CHLRE_03g183100v5 (Uncharacterized protein) in Chlamydomonas reinhardtii

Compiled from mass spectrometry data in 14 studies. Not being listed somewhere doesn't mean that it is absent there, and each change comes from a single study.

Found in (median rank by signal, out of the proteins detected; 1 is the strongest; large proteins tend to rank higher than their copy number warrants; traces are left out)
- cultured cells	rank 990 of 2900 (12 studies, middle half 870 to 1400)

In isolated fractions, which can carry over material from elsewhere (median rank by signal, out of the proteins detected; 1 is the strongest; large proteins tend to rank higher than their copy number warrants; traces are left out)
- thylakoids, BN-PAGE gel region	rank 61 of 820 (1 study)
- cultured cells, thylakoid membranes	rank 310 of 1300 (1 study)